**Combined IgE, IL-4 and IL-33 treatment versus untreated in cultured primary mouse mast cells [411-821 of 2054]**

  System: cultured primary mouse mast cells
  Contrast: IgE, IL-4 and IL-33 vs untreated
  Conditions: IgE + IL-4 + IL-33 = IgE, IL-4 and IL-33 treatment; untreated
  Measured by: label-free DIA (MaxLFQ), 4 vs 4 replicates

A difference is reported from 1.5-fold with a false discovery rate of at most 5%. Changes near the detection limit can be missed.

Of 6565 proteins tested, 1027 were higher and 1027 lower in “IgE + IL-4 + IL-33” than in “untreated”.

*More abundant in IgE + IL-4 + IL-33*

| gene name | name | fold change |
| --- | --- | --- |
| Slc38a1 | Sodium-coupled neutral amino acid symporter 1 | 2.5x |
| Cdipt | CDP-diacylglycerol--inositol 3-phosphatidyltransferase | 2.5x |
| Tram1 | Translocating chain-associated membrane protein 1 | 2.5x |
| Tvp23b | Golgi apparatus membrane protein TVP23 homolog B | 2.5x |
| Ldhb | L-lactate dehydrogenase B chain | 2.5x |
| Ptpn2 | Tyrosine-protein phosphatase non-receptor type 2 | 2.5x |
| Dhcr7 | 7-dehydrocholesterol reductase | 2.5x |
| Cdkn2b | Cyclin-dependent kinase 4 inhibitor B | 2.5x |
| Fkbp2 | Peptidyl-prolyl cis-trans isomerase FKBP2 | 2.5x |
| Tph1 | Tryptophan 5-hydroxylase 1 | 2.5x |
| Tnfaip3 | Tumor necrosis factor alpha-induced protein 3 | 2.5x |
| Spcs3 | Signal peptidase complex subunit 3 | 2.5x |
| Ier3 | Radiation-inducible immediate-early gene IEX-1 | 2.5x |
| Mydgf | Myeloid-derived growth factor | 2.4x |
| Calr | Calreticulin | 2.4x |
| Gmppb | Mannose-1-phosphate guanylyltransferase catalytic subunit beta | 2.4x |
| Tra2a | Transformer-2 protein homolog alpha | 2.4x |
| Spcs1 | Signal peptidase complex subunit 1 | 2.4x |
| Alg1 | Chitobiosyldiphosphodolichol beta-mannosyltransferase | 2.4x |
| Eif5a | Eukaryotic translation initiation factor 5A-1 | 2.4x |
| Galc | Galactocerebrosidase | 2.4x |
| Faah | Fatty-acid amide hydrolase 1 | 2.4x |
| Mlec | Malectin | 2.4x |
| Rprm | Protein reprimo | 2.4x |
| Pithd1 | PITH domain-containing protein 1 | 2.4x |
| Copz1 | Coatomer subunit zeta-1 | 2.4x |
| Stom | Stomatin | 2.4x |
| Lrrc59 | Leucine-rich repeat-containing protein 59 | 2.4x |
| Mfap3 | Microfibril-associated glycoprotein 3 | 2.4x |
| Ebp | 3-beta-hydroxysteroid-Delta(8),Delta(7)-isomerase | 2.4x |
| Mospd2 | Motile sperm domain-containing protein 2 | 2.4x |
| Snx12 | Sorting nexin-12 | 2.4x |
| Sec61a1 | Protein transport protein Sec61 subunit alpha isoform 1 | 2.4x |
| Derl1 | Derlin-1 | 2.4x |
| Rnf187 | E3 ubiquitin-protein ligase RNF187 | 2.4x |
| Ubxn2b | UBX domain-containing protein 2B | 2.4x |
| Eloc | Elongin-C | 2.4x |
| Aldh3a1 | Aldehyde dehydrogenase, dimeric NADP-preferring | 2.4x |
| Snx3 | Sorting nexin-3 | 2.4x |
| Pdia4 | Protein disulfide-isomerase A4 | 2.4x |
| Chst14 | Carbohydrate sulfotransferase 14 | 2.3x |
| Tpt1 | Translationally-controlled tumor protein | 2.3x |
| Lactb2 | Endoribonuclease LACTB2 | 2.3x |
| Adipor1 | Adiponectin receptor protein 1 | 2.3x |
| Tulp3 | Tubby-related protein 3 | 2.3x |
| Cd96 | T-cell surface protein tactile | 2.3x |
| Cdkn2a | Cyclin-dependent kinase inhibitor 2A | 2.3x |
| Tapbp | Tapasin | 2.3x |
| Gpr141 | Probable G-protein coupled receptor 141 | 2.3x |
| Tor3a | Torsin-3A | 2.3x |
| Selenot | Thioredoxin reductase-like selenoprotein T | 2.3x |
| Tubb2b | Tubulin beta-2B chain | 2.3x |
| Slc16a1 | Monocarboxylate transporter 1 | 2.3x |
| Arl15 | ADP-ribosylation factor-like protein 15 | 2.3x |
| S100a6 | Protein S100-A6 | 2.3x |
| Laptm4a | Lysosomal-associated transmembrane protein 4A | 2.3x |
| Ctsa | Lysosomal protective protein | 2.3x |
| Wbp2 | WW domain-binding protein 2 | 2.3x |
| Sh3bgrl | Adapter Sh3bgrl | 2.3x |
| Clcn5 | H(+)/Cl(-) exchange transporter 5 | 2.3x |
| Msmo1 | Methylsterol monooxygenase 1 | 2.3x |
| Fasn | Fatty acid synthase | 2.3x |
| Sf3b5 | Splicing factor 3B subunit 5 | 2.3x |
| Entpd3 | Ectonucleoside triphosphate diphosphohydrolase 3 | 2.3x |
| Ca13 | Carbonic anhydrase 13 | 2.3x |
| Tubb5 | Tubulin beta-5 chain | 2.3x |
| Rpl8 | Large ribosomal subunit protein uL2 | 2.3x |
| Rpsa | Small ribosomal subunit protein uS2 | 2.3x |
| Asah1 | Acid ceramidase | 2.3x |
| Tpsab1 | Tryptase | 2.3x |
| Txndc9 | Thioredoxin domain-containing protein 9 | 2.3x |
| Cfl1 | Cofilin-1 | 2.3x |
| Gstp1 | Glutathione S-transferase P 1 | 2.3x |
| Atp6v1g1 | V-type proton ATPase subunit G 1 | 2.3x |
| Mrpl19 | Large ribosomal subunit protein bL19m | 2.3x |
| Igf2r | Cation-independent mannose-6-phosphate receptor | 2.3x |
| Cers2 | Ceramide synthase 2 | 2.2x |
| Ggct | Gamma-glutamylcyclotransferase | 2.2x |
| Selenoh | Selenoprotein H | 2.2x |
| Stard4 | StAR-related lipid transfer protein 4 | 2.2x |
| Naxe | NAD(P)H-hydrate epimerase | 2.2x |
| Sec11a | Signal peptidase complex catalytic subunit SEC11A | 2.2x |
| Trabd | TraB domain-containing protein | 2.2x |
| Apobec3 | DNA dC->dU-editing enzyme APOBEC-3 | 2.2x |
| Alg2 | Alpha-1,3/1,6-mannosyltransferase ALG2 | 2.2x |
| Abhd14b | Putative protein-lysine deacylase ABHD14B | 2.2x |
| Ak2 | Adenylate kinase 2, mitochondrial | 2.2x |
| Tmem50a | Transmembrane protein 50A | 2.2x |
| Btd | Biotinidase | 2.2x |
| Clta | Clathrin light chain A | 2.2x |
| Gzmb | Granzyme B(G,H) | 2.2x |
| Vegfc | Vascular endothelial growth factor C | 2.2x |
| Ywhag | 14-3-3 protein gamma | 2.2x |
| Myl10 | Myosin regulatory light chain 10 | 2.2x |
| Tecr | Very-long-chain enoyl-CoA reductase | 2.2x |
| Me1 | NADP-dependent malic enzyme | 2.2x |
| Guk1 | Guanylate kinase | 2.2x |
| Rwdd4 | RWD domain-containing protein 4 | 2.2x |
| Thoc3 | THO complex subunit 3 | 2.2x |
| Rnase6 | Ribonuclease K6 | 2.2x |
| Erh | Enhancer of rudimentary homolog | 2.2x |
| Akr1a1 | Aldo-keto reductase family 1 member A1 | 2.2x |
| Spcs2 | Signal peptidase complex subunit 2 | 2.2x |
| Glul | Glutamine synthetase | 2.2x |
| Rbm38 | RNA-binding protein 38 | 2.2x |
| C4b | Complement C4-B | 2.2x |
| Ids | Iduronate 2-sulfatase | 2.2x |
| Pfn1 | Profilin-1 | 2.2x |
| Ppp1r3g | Protein phosphatase 1 regulatory subunit 3G | 2.2x |
| Furin | Furin | 2.2x |
| Lonp1 | Lon protease homolog, mitochondrial | 2.2x |
| Acat2 | Acetyl-CoA acetyltransferase, cytosolic | 2.2x |
| Micos13 | MICOS complex subunit MIC13 | 2.2x |
| Tmem205 | Transmembrane protein 205 | 2.2x |
| Itga4 | Integrin alpha-4 | 2.2x |
| Atp6ap1 | V-type proton ATPase subunit S1 | 2.2x |
| Serpina3n | Serine protease inhibitor A3N | 2.2x |
| Ywhaz | 14-3-3 protein zeta/delta | 2.1x |
| Wwp2 | NEDD4-like E3 ubiquitin-protein ligase WWP2 | 2.1x |
| Ckb | Creatine kinase B-type | 2.1x |
| Slc4a7 | Sodium bicarbonate cotransporter 3 | 2.1x |
| Selenof | Selenoprotein F | 2.1x |
| Rbm3 | RNA-binding protein 3 | 2.1x |
| Snap47 | Synaptosomal-associated protein 47 | 2.1x |
| Naxd | ATP-dependent (S)-NAD(P)H-hydrate dehydratase | 2.1x |
| Man1a1 | Mannosyl-oligosaccharide 1,2-alpha-mannosidase IA | 2.1x |
| Lrpap1 | Alpha-2-macroglobulin receptor-associated protein | 2.1x |
| Vwa5a | von Willebrand factor A domain-containing protein 5A | 2.1x |
| Nt5c | 5'(3')-deoxyribonucleotidase, cytosolic type | 2.1x |
| Memo1 | Protein MEMO1 | 2.1x |
| Pafah1b2 | Platelet-activating factor acetylhydrolase IB subunit alpha2 | 2.1x |
| Ankrd52 | Serine/threonine-protein phosphatase 6 regulatory ankyrin repeat subunit C | 2.1x |
| Spint1 | Kunitz-type protease inhibitor 1 | 2.1x |
| Rpl28 | Large ribosomal subunit protein eL28 | 2.1x |
| Nudt2 | Bis(5'-nucleosyl)-tetraphosphatase [asymmetrical] | 2.1x |
| Slc12a4 | Solute carrier family 12 member 4 | 2.1x |
| Glrx | Glutaredoxin-1 | 2.1x |
| Gp5 | Platelet glycoprotein V | 2.1x |
| Ube2m | NEDD8-conjugating enzyme Ubc12 | 2.1x |
| Hspa5 | Endoplasmic reticulum chaperone BiP | 2.1x |
| Glb1l | Beta-galactosidase-1-like protein | 2.1x |
| Pfdn1 | Prefoldin subunit 1 | 2.1x |
| Gpx1 | Glutathione peroxidase 1 | 2.1x |
| Renbp | N-acylglucosamine 2-epimerase | 2.1x |
| Crk | Adapter molecule crk | 2.1x |
| Wdr6 | tRNA (34-2'-O)-methyltransferase regulator WDR6 | 2.1x |
| Cd151 | CD151 antigen | 2.1x |
| Atp5mf | ATP synthase F(0) complex subunit f, mitochondrial | 2.1x |
| Pop7 | Ribonuclease P protein subunit p20 | 2.1x |
| Hnrnpdl | Heterogeneous nuclear ribonucleoprotein D-like | 2.1x |
| Slc2a3 | Solute carrier family 2, facilitated glucose transporter member 3 | 2.1x |
| Ifitm2 | Interferon-induced transmembrane protein 2 | 2.1x |
| Stt3a | Dolichyl-diphosphooligosaccharide--protein glycosyltransferase subunit STT3A | 2.1x |
| Psmd8 | 26S proteasome non-ATPase regulatory subunit 8 | 2.1x |
| Ntng2 | Netrin-G2 | 2.1x |
| Qsox1 | Sulfhydryl oxidase 1 | 2.1x |
| Pafah1b3 | Platelet-activating factor acetylhydrolase IB subunit alpha1 | 2.1x |
| Rtn3 | Reticulon-3 | 2.1x |
| Acta2/Actg2/Actc1 | Actin, aortic smooth muscle | 2.1x |
| Gnpda1 | Glucosamine-6-phosphate deaminase 1 | 2.1x |
| Slc35f6 | Solute carrier family 35 member F6 | 2.1x |
| Ppcs | Phosphopantothenate--cysteine ligase | 2.1x |
| Otud6b | Deubiquitinase OTUD6B | 2x |
| Rps15 | Small ribosomal subunit protein uS19 | 2x |
| Slc45a3 | Solute carrier family 45 member 3 | 2x |
| Mboat7 | Membrane-bound acylglycerophosphatidylinositol O-acyltransferase MBOAT7 | 2x |
| Mbnl1 | Muscleblind-like protein 1 | 2x |
| Pdia3 | Protein disulfide-isomerase A3 | 2x |
| Fam234a | Protein FAM234A | 2x |
| Scin | Scinderin | 2x |
| Rpl30 | Large ribosomal subunit protein eL30 | 2x |
| Twsg1 | Twisted gastrulation protein homolog 1 | 2x |
| Ube2n | Ubiquitin-conjugating enzyme E2 N | 2x |
| Nutf2 | Nuclear transport factor 2 | 2x |
| Tagln2 | Transgelin-2 | 2x |
| Tgfbr1 | TGF-beta receptor type-1 | 2x |
| Ubxn2a | UBX domain-containing protein 2A | 2x |
| Sec13 | Protein SEC13 homolog | 2x |
| Tspan13 | Tetraspanin-13 | 2x |
| Arhgdia | Rho GDP-dissociation inhibitor 1 | 2x |
| Suox | Sulfite oxidase, mitochondrial | 2x |
| Sec23a | Protein transport protein Sec23A | 2x |
| Hacd3 | Very-long-chain (3R)-3-hydroxyacyl-CoA dehydratase 3 | 2x |
| Psmb5 | Proteasome subunit beta type-5 | 2x |
| Rnf114 | E3 ubiquitin-protein ligase RNF114 | 2x |
| Src | Proto-oncogene tyrosine-protein kinase Src | 2x |
| Slc23a2 | Solute carrier family 23 member 2 | 2x |
| Myl6b | Myosin light chain 6B | 2x |
| Tnfsf14 | Tumor necrosis factor ligand superfamily member 14 | 2x |
| Sts | Steryl-sulfatase | 2x |
| Rps10 | Small ribosomal subunit protein eS10 | 2x |
| BC004004 | cDNA sequence BC004004 | 2x |
| Rbpj | Recombining binding protein suppressor of hairless | 2x |
| Tmem11 | Transmembrane protein 11, mitochondrial | 2x |
| Zmpste24 | CAAX prenyl protease 1 homolog | 2x |
| 4933434E20Rik | RIKEN cDNA 4933434E20 gene | 2x |
| Fermt2 | Fermitin family homolog 2 | 2x |
| Pon3 | Serum paraoxonase/lactonase 3 | 2x |
| Cox7a2 | Cytochrome c oxidase subunit 7A2, mitochondrial | 2x |
| Myl12a | Myosin, light chain 12A, regulatory, non-sarcomeric | 2x |
| Lgals3 | Galectin-3 | 2x |
| Rhof | Rho-related GTP-binding protein RhoF | 2x |
| Mbp | Myelin basic protein | 2x |
| Nkpd1 | NTPase KAP family P-loop domain-containing protein 1 | 2x |
| Copz2 | Coatomer subunit zeta-2 | 2x |
| Sigmar1 | Sigma non-opioid intracellular receptor 1 | 2x |

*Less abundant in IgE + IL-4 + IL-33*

| gene name | protein | fold change |
| --- | --- | --- |
| Mrps18a | Large ribosomal subunit protein mL66 | 2.5x |
| Megf9 | Multiple epidermal growth factor-like domains protein 9 | 2.5x |
| Leng8 | Leukocyte receptor cluster member 8 homolog | 2.5x |
| Haus3 | HAUS augmin-like complex subunit 3 | 2.5x |
| Wdr55 | WD repeat-containing protein 55 | 2.5x |
| Appl2 | DCC-interacting protein 13-beta | 2.5x |
| Pds5b | Sister chromatid cohesion protein PDS5 homolog B | 2.5x |
| Mei4 | Meiosis-specific protein MEI4 | 2.5x |
| Tmtc3 | Protein O-mannosyl-transferase TMTC3 | 2.5x |
| Wdhd1 | WD repeat and HMG-box DNA-binding protein 1 | 2.5x |
| Cep57 | Centrosomal protein of 57 kDa | 2.5x |
| Uhrf1 | E3 ubiquitin-protein ligase UHRF1 | 2.5x |
| Cryl1 | Lambda-crystallin homolog | 2.5x |
| Wrnip1 | ATPase WRNIP1 | 2.5x |
| Ercc6l | DNA excision repair protein ERCC-6-like | 2.5x |
| Arhgap11a | Rho GTPase-activating protein 11A | 2.5x |
| Hif1an | Hypoxia-inducible factor 1-alpha inhibitor | 2.5x |
| Prim2 | DNA primase large subunit | 2.4x |
| Fbxo38 | F-box only protein 38 | 2.4x |
| Aars2 | Alanine--tRNA ligase, mitochondrial | 2.4x |
| Gins3 | DNA replication complex GINS protein PSF3 | 2.4x |
| Mettl2 | tRNA N(3)-cytidine methyltransferase METTL2 | 2.4x |
| Pwwp2a | PWWP domain-containing protein 2A | 2.4x |
| Cdk18 | Cyclin-dependent kinase 18 | 2.4x |
| Rbm12b2 | RNA-binding protein 12B-B | 2.4x |
| Nucks1 | Nuclear ubiquitous casein and cyclin-dependent kinase substrate 1 | 2.4x |
| Fbxo28 | F-box only protein 28 | 2.4x |
| Jade2 | E3 ubiquitin-protein ligase Jade-2 | 2.4x |
| Zfp607b | Zinc finger protein 607B | 2.4x |
| Pbk | Lymphokine-activated killer T-cell-originated protein kinase | 2.4x |
| Ptcd1 | Pentatricopeptide repeat-containing protein 1, mitochondrial | 2.4x |
| Parp2 | Poly [ADP-ribose] polymerase 2 | 2.4x |
| Brd1 | Bromodomain-containing protein 1 | 2.4x |
| Arid4b | AT-rich interactive domain-containing protein 4B | 2.4x |
| Stk26 | Serine/threonine-protein kinase 26 | 2.4x |
| Setd1b | Histone-lysine N-methyltransferase SETD1B | 2.4x |
| Ckap2 | Cytoskeleton-associated protein 2 | 2.4x |
| Abt1 | Activator of basal transcription 1 | 2.4x |
| 5031439G07Rik | RIKEN cDNA 5031439G07 gene | 2.4x |
| Men1 | Menin | 2.4x |
| Mdn1 | Midasin | 2.4x |
| Zhx1 | Zinc fingers and homeoboxes protein 1 | 2.4x |
| Gabpb2 | GA-binding protein subunit beta-2 | 2.4x |
| Nusap1 | Nucleolar and spindle-associated protein 1 | 2.4x |
| Hmces | Abasic site processing protein HMCES | 2.4x |
| Elf4 | ETS-related transcription factor Elf-4 | 2.4x |
| St3gal1 | CMP-N-acetylneuraminate-beta-galactosamide-alpha-2,3-sialyltransferase 1 | 2.4x |
| Msh2 | DNA mismatch repair protein Msh2 | 2.3x |
| Acap3 | ArfGAP with coiled-coil, ankyrin repeat and PH domains 3 | 2.3x |
| Ctdspl2 | CTD small phosphatase-like protein 2 | 2.3x |
| Wdr70 | WD repeat-containing protein 70 | 2.3x |
| Dimt1 | Dimethyladenosine transferase | 2.3x |
| Znf652 | Zinc finger protein 652 | 2.3x |
| Lig1 | DNA ligase 1 | 2.3x |
| Mtx2 | Metaxin-2 | 2.3x |
| Stat6 | Signal transducer and transcription activator 6 | 2.3x |
| Glyr1 | Cytokine-like nuclear factor N-PAC | 2.3x |
| Chaf1b | Chromatin assembly factor 1 subunit B | 2.3x |
| Cenpc | Centromere protein C | 2.3x |
| Il1rap | Interleukin-1 receptor accessory protein | 2.3x |
| Pxmp4 | Peroxisomal membrane protein 4 | 2.3x |
| Bcl7a | B-cell CLL/lymphoma 7 protein family member A | 2.3x |
| Hirip3 | HIRA-interacting protein 3 | 2.3x |
| Spdl1 | Protein Spindly | 2.3x |
| Igf1r | Insulin-like growth factor 1 receptor | 2.3x |
| Hes1 | Transcription factor HES-1 | 2.3x |
| Tdp2 | Tyrosyl-DNA phosphodiesterase 2 | 2.3x |
| Acad10 | Acyl-CoA dehydrogenase family member 10 | 2.3x |
| Atf7ip | Activating transcription factor 7-interacting protein 1 | 2.3x |
| Pcnt | Pericentrin | 2.3x |
| Pnpla7 | Patatin-like phospholipase domain-containing protein 7 | 2.2x |
| Kdm2b | Lysine-specific demethylase 2B | 2.2x |
| Slfn9 | Schlafen family member 9 | 2.2x |
| Blm | RecQ-like DNA helicase BLM | 2.2x |
| Tacc3 | Transforming acidic coiled-coil-containing protein 3 | 2.2x |
| Med12 | Mediator of RNA polymerase II transcription subunit 12 | 2.2x |
| Ngrn | Neugrin | 2.2x |
| Gltp | Glycolipid transfer protein | 2.2x |
| Ncoa2 | Nuclear receptor coactivator 2 | 2.2x |
| Mrpl4 | Large ribosomal subunit protein uL4m | 2.2x |
| Snx32 | Sorting nexin-32 | 2.2x |
| Rpp25 | Ribonuclease P protein subunit p25 | 2.2x |
| Nme7 | Nucleoside diphosphate kinase homolog 7 | 2.2x |
| Senp7 | Sentrin-specific protease 7 | 2.2x |
| Polr3c | DNA-directed RNA polymerase III subunit RPC3 | 2.2x |
| DSCC1 | Sister chromatid cohesion protein DCC1 | 2.2x |
| Ccna2 | Cyclin-A2 | 2.2x |
| Mideas | Mitotic deacetylase-associated SANT domain protein | 2.2x |
| Pola1 | DNA polymerase alpha catalytic subunit | 2.2x |
| Ccdc137 | Coiled-coil domain-containing protein 137 | 2.2x |
| Chek2 | Serine/threonine-protein kinase Chk2 | 2.2x |
| Eya3 | Protein phosphatase EYA3 | 2.2x |
| Wiz | Protein Wiz | 2.2x |
| Pclaf | PCNA-associated factor | 2.2x |
| Tmem132e | Transmembrane protein 132E | 2.2x |
| Nmnat1 | Nicotinamide/nicotinic acid mononucleotide adenylyltransferase 1 | 2.2x |
| Tp53bp1 | TP53-binding protein 1 | 2.2x |
| Hmbox1 | Homeobox-containing protein 1 | 2.2x |
| Hars2 | Histidine--tRNA ligase, mitochondrial | 2.2x |
| Irak1 | Interleukin-1 receptor-associated kinase 1 | 2.2x |
| Vars2 | Valine--tRNA ligase, mitochondrial | 2.2x |
| Lin37 | Protein lin-37 homolog | 2.2x |
| Phf8 | Histone lysine demethylase PHF8 | 2.2x |
| Wfs1 | Wolframin | 2.2x |
| Gtpbp2 | GTP-binding protein 2 | 2.2x |
| Maz | Myc-associated zinc finger protein | 2.2x |
| Prmt6 | Protein arginine N-methyltransferase 6 | 2.2x |
| Kansl2 | KAT8 regulatory NSL complex subunit 2 | 2.2x |
| C77080 | Expressed sequence C77080 | 2.2x |
| Anxa3 | Annexin A3 | 2.2x |
| Mcm3ap | Germinal-center associated nuclear protein | 2.2x |
| Rsrp1 | Arginine/serine-rich protein 1 | 2.1x |
| Mef2d | Myocyte-specific enhancer factor 2D | 2.1x |
| Mab21l1 | Putative nucleotidyltransferase MAB21L1 | 2.1x |
| Spc24 | Kinetochore protein Spc24 | 2.1x |
| Plk1 | Serine/threonine-protein kinase PLK1 | 2.1x |
| Pole4 | DNA polymerase epsilon subunit 4 | 2.1x |
| Nasp | Nuclear autoantigenic sperm protein | 2.1x |
| Bicra | BRD4-interacting chromatin-remodeling complex-associated protein | 2.1x |
| Tsen54 | tRNA-splicing endonuclease subunit Sen54 | 2.1x |
| Zscan26 | Zinc finger and SCAN domain-containing protein 26 | 2.1x |
| Erf | ETS domain-containing transcription factor ERF | 2.1x |
| Cd99 | CD99 antigen | 2.1x |
| Clec10a | C-type lectin domain family 10 member A | 2.1x |
| Bptf | Bromodomain PHD finger transcription factor | 2.1x |
| Tent4b | Terminal nucleotidyltransferase 4B | 2.1x |
| Nol12 | Nucleolar protein 12 | 2.1x |
| Actn1 | Alpha-actinin-1 | 2.1x |
| Znhit2 | Zinc finger HIT domain-containing protein 2 | 2.1x |
| Ppp2r3a | 3222402P14Rik protein | 2.1x |
| Sgf29 | SAGA-associated factor 29 | 2.1x |
| Prkdc | DNA-dependent protein kinase catalytic subunit | 2.1x |
| Impa2 | Inositol monophosphatase 2 | 2.1x |
| Tada2b | Transcriptional adapter | 2.1x |
| Dnmt1 | DNA (cytosine-5)-methyltransferase 1 | 2.1x |
| Arid4a | AT-rich interactive domain-containing protein 4A | 2.1x |
| Zfp444 | Zinc finger protein 444 | 2.1x |
| Mki67 | Proliferation marker protein Ki-67 | 2.1x |
| Rfc3 | Replication factor C subunit 3 | 2.1x |
| Setx | Probable helicase senataxin | 2.1x |
| Mier3 | Mesoderm induction early response protein 3 | 2.1x |
| Ublcp1 | Ubiquitin-like domain-containing CTD phosphatase 1 | 2.1x |
| Themis2 | Protein THEMIS2 | 2.1x |
| Ferry3 | FERRY endosomal RAB5 effector complex subunit 3 | 2.1x |
| Spi1 | Transcription factor PU.1 | 2.1x |
| Rad21 | Double-strand-break repair protein rad21 homolog | 2.1x |
| Phf21a | PHD finger protein 21A | 2.1x |
| Adnp | Activity-dependent neuroprotector homeobox protein | 2.1x |
| Plch1 | Phosphoinositide phospholipase C | 2.1x |
| Vrk3 | Serine/threonine-protein kinase VRK3 | 2.1x |
| Noc4l | Nucleolar complex protein 4 homolog | 2.1x |
| Morc2a | ATPase MORC2A | 2.1x |
| Tango2 | Transport and Golgi organization 2 homolog | 2.1x |
| Tnks1bp1 | 182 kDa tankyrase-1-binding protein | 2.1x |
| Trnau1ap | tRNA selenocysteine 1-associated protein 1 | 2.1x |
| Phf14 | PHD finger protein 14 | 2.1x |
| Cntln | Centlein | 2.1x |
| Prickle1 | Prickle-like protein 1 | 2.1x |
| Lmnb1 | Lamin-B1 | 2.1x |
| Pdcd4 | Programmed cell death protein 4 | 2x |
| Ccny | Cyclin-Y | 2x |
| Kmt2a | Histone-lysine N-methyltransferase 2A | 2x |
| Pias1 | E3 SUMO-protein ligase PIAS1 | 2x |
| Znf281 | Zinc finger protein 281 | 2x |
| Hmgn5 | High mobility group nucleosome-binding domain-containing protein 5 | 2x |
| Smarcd1 | SWI/SNF-related matrix-associated actin-dependent regulator of chromatin subfamily D member 1 | 2x |
| Pank4 | 4'-phosphopantetheine phosphatase | 2x |
| Nrm | Nurim | 2x |
| Nab2 | NGFI-A-binding protein 2 | 2x |
| Apc | Adenomatous polyposis coli protein | 2x |
| Chaf1a | Chromatin assembly factor 1 subunit A | 2x |
| Oxa1l | Mitochondrial inner membrane protein OXA1L | 2x |
| Q8K039 | Uncharacterized protein KIAA1143 homolog | 2x |
| Anxa2 | Annexin A2 | 2x |
| Hp1bp3 | Heterochromatin protein 1-binding protein 3 | 2x |
| Las1l | Ribosomal biogenesis protein LAS1L | 2x |
| Tspyl1 | Testis-specific Y-encoded-like protein 1 | 2x |
| Nr3c1 | Glucocorticoid receptor | 2x |
| Dipk1a | Divergent protein kinase domain 1A | 2x |
| Zmym3 | Zinc finger MYM-type protein 3 | 2x |
| Sav1 | Protein salvador homolog 1 | 2x |
| Zhx3 | Zinc fingers and homeoboxes protein 3 | 2x |
| Numa1 | Nuclear mitotic apparatus protein 1 | 2x |
| Dennd6a | Protein DENND6A | 2x |
| Kdm6a | Lysine-specific demethylase 6A | 2x |
| Garem1 | GRB2-associated and regulator of MAPK protein | 2x |
| Rdh13 | Retinol dehydrogenase 13 | 2x |
| Terf2 | Telomeric repeat-binding factor 2 | 2x |
| Cbx6 | Chromobox protein homolog 6 | 2x |
| Antxr2 | Anthrax toxin receptor 2 | 2x |
| Mta3 | Metastasis-associated protein MTA3 | 2x |
| Sugp2 | SURP and G-patch domain-containing protein 2 | 2x |
| Supt3 | SPT3, SAGA and STAGA complex component | 2x |
| Gnai1 | Guanine nucleotide-binding protein G(i) subunit alpha-1 | 2x |
| Znf512 | Zinc finger protein 512 | 2x |
| Utp25 | U3 small nucleolar RNA-associated protein 25 homolog | 2x |
| Bap1 | Ubiquitin carboxyl-terminal hydrolase BAP1 | 2x |
| Prpf18 | Pre-mRNA-splicing factor 18 | 2x |
| Smarca2 | SWI/SNF-related matrix-associated actin-dependent regulator of chromatin subfamily A member 2 | 2x |
| Syne3 | Nesprin-3 | 2x |
| Med4 | Mediator of RNA polymerase II transcription subunit 4 | 2x |
| Tmpo | Lamina-associated polypeptide 2, isoforms alpha/zeta | 2x |
| Sirt1 | NAD-dependent protein deacetylase sirtuin-1 | 2x |
| Tnrc6c | Trinucleotide repeat-containing gene 6C protein | 2x |
| Mrps26 | Small ribosomal subunit protein mS26 | 2x |